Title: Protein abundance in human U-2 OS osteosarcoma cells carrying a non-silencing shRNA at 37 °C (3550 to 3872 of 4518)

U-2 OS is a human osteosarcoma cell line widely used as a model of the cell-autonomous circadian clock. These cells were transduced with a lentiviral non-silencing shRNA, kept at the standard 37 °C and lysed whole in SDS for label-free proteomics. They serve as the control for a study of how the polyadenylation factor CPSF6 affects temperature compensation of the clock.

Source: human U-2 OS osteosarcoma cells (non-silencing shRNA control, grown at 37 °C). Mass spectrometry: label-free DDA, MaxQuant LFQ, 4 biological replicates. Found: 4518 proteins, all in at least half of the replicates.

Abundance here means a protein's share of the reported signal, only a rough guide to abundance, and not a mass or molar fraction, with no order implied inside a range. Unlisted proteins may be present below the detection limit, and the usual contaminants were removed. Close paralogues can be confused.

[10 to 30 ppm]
AKAP9; AKT2; ALG8; ARHGAP28; ARMC1; C5orf22; CCDC51; CDC45; CDKN2AIP; CFAP36; CGN; CKS2.
DCTD; DMAP1; DNMBP; EHBP1L1; GALNT16; GDAP1; HECTD1; HIF1AN; MAOA; MARCHF5; MGME1; MINPP1.
MIPEP; MRPL54; MTMR12; NCBP3; NDUFB4; NDUFB7; NEGR1; NFYA; PCM1; PCYT2; PDPK1/PDPK2P; PIK3C2A.
POLE3; PPHLN1; PPP6R1; PTPMT1; PUM2; RAB11FIP1; RAB22A; RB1CC1; RHEB; RSL24D1; RTN2; SBNO1.
SCARB1; SETD7; SLC44A1; SLU7; SNX15; STXBP1; TMX4; TRIP11; TTI1; UNC119B; VPS35L; WLS.
ZC3H7B.

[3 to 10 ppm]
AAMP; AAR2; AASS; ACP6; ACSL4; ACYP1; AFG2A; AFG2B; ALAD; ALDH16A1; ALG6.
ANKHD1; ANTXR1; APTX; ARFIP1; ARHGAP12; ARID2; ARIH2; ARMC8; ARMH3; ASCC1; ATE1.
ATP6V0A2; B4GALT5; BABAM1; BCKDK; BNIP3L; BTD; C9orf78; CASP6; CBX8; CCDC86; CD82.
CDC23; CDK12; CDKAL1; CEP41; CFAP298; CHMP2A; CIT; CKS1B; COA1; COA7; COG1.
COG2; COG4; COG6; COMMD3; COQ6; CPSF4; CTR9; CUX1; CYB5R4; DCBLD2; DERA.
DIS3L2; DNAJC19; DNAJC21; DNAJC5; DUS2; EHD2; EHHADH; EIF1AD; ELMOD2; ELOA; ELP4.
EMC4; ETV6; F13A1; FAS; FBXO3; FLYWCH2; FN3KRP; FNTA; GADD45GIP1; GALM; GINS2.
GIT2; GLRX5; GOLPH3L; GPC4; GPRIN1; GRIPAP1; GTF2A2/ANKRD11; GUF1; GUK1; GXYLT1; HDAC6.
HDDC2; HEATR5B; HERC2/HERC2P3; HLA-F; HMGA2; HTT; IBA57; IGFBP7; INTS11; INTS9; JAM3.
KCTD12; KDELR1; KDM3B; KIF13B; KIF21A; KIN; L1RE1; LCMT1; LEMD3; LIMD1; LRRC1.
LRRFIP2; LRSAM1; LYN; LYPLAL1; MAN1A2; MANBA; MAPKAP1; MBD2; MED1; MED12; MED14.
METTL17; METTL26; MGMT; MIER1; MMGT1; MPG; MRPL40; MRPS11; MRPS33; MT-ND5; MTA3.
MTIF2; MTRR; NAA35; NADSYN1; NBAS; NCAPH2; NCK2; NCS1; NDC1; NDUFAF4; NECAP2.
NEPRO; NHLRC3; NOP9; OGFOD3; ORC2; OS9; OSBPL2; OSTC; PANK4; PARD6B; PAXBP1.
PAXX; PDRG1; PEX14; PHF6; PIH1D1; PITHD1; PLAU; POGLUT1; POGLUT3; POLA1; POLR3C.
PPFIA1; PPIG; PRKACB; PRKD2; PSMG4; PTPRG; PTPRK; QDPR; RAB11FIP5; RAB6B; RACGAP1.
RAD18; RBM6; RIF1; RIOX1; RPP38; RPP40; RPRD1A; RPUSD2; RRP36; RTF2; SCAF1.
SCFD2; SCYL1; SDC2; SDE2; SENP3; SEPTIN3; SHMT1; SIRPA/SIRPB1; SLC25A17; SLC38A2; SLC4A7.
SLC67A1; SLX9; SMAD3; SNCG; SOX9/SOX10/SOX8; SP100; SPG7; SRXN1; STARD13; STRBP; SURF6.
SYNRG; TAF2; TAF4; TAF6; TBC1D13; TBC1D24; TBK1; TCAF1; TEAD3; TERF2; TFCP2.
THBS1; THOC5; TIMM23/TIMM23B; TIMMDC1; TJAP1; TLE3; TMEM38B; TMEM41B; TMF1; TMLHE; TMUB2.
TOLLIP; TOR1A; TPRKB; TRIM21; TRMT61B; TTC27; TTC9C; UBA7; UBE2E2/UBE2E1/UBE2E3; UBXN4; UPF3B.
UQCC1; UQCRH/UQCRHL; URI1; USP36; USP4; VASN; VCPIP1; VKORC1L1; VPS11; VPS18; VPS26B.
VPS33B; VPS51; VPS53; WARS2; WDR44; ZC3H7A; ZNF687; ZNFX1; ZNG1A/ZNG1B/ZNG1E/….